**CPNE1 – Copine 1, Equus caballus**

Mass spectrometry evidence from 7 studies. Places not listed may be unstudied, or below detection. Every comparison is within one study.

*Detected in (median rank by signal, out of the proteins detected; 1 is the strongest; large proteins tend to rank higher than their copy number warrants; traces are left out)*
- articular cartilage | #570 of 3000 (1 study)
- myofibroblasts | #620 of 3200 (1 study)
- common digital extensor tendon | #710 of 3800 (1 study)
- endometrium | #530 of 2000 (1 study)
- deep digital flexor tendon | #760 of 3900 (1 study)
- superficial digital flexor tendon | #830 of 4600 (1 study)
- right atrium | #1300 of 3900 (2 studies, 1100 to 1400)
- right ventricle | #1400 of 4600 (1 study)
- left atrium | #1200 of 3100 (3 studies, 860 to 1400)
- left ventricle | #1700 of 4500 (1 study)